PSMD10 Proteasome 26S subunit, non-ATPase 10, Sus scrofa

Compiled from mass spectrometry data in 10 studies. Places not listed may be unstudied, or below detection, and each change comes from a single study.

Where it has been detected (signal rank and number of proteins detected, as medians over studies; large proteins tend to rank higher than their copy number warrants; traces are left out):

• ileum [#790 of 3300 (1 study)]
• jejunum [#1200 of 3500 (1 study)]
• duodenum [#1500 of 3500 (1 study)]
• IPEC-J2 cells (Sus scrofa with Salmonella enterica) [#1200 of 2100 (1 study)]
• pancreatic ductal organoids [#2400 of 8300 (1 study)]
• distal colon [#1500 of 3200 (1 study)]
• stomach pylorus [#1500 of 3000 (1 study)]
• granulosa cells [#2100 of 4300 (1 study)]
• lung [#2800 of 6100 (1 study)]
• pituitary gland [#3000 of 6400 (1 study)]
• proximal colon [#2200 of 3500 (1 study)]
• endometrium [#2800 of 5100 (1 study)]
• liver [#3100 of 5600 (1 study)]
• pancreas [#3700 of 6900 (1 study)]
• longissimus dorsi muscle [#3200 of 5100 (1 study)]

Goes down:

• 6 months vs 0 months old, small-body Lijiang pigs, in longissimus dorsi muscle of small-body Lijiang pigs: 1.8-fold (n=3)